== Danio rerio mmgt1, ER membrane protein complex subunit 5 [Q6TLE4] ==

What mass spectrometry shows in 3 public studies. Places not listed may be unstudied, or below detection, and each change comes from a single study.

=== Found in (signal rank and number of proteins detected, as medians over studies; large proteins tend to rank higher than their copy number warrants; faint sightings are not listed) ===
• larval trunk	#3200 of 5700 (1 study)
• larva	#3500 of 6000 (1 study)
• PAC2 cells	#4000 of 6400 (1 study)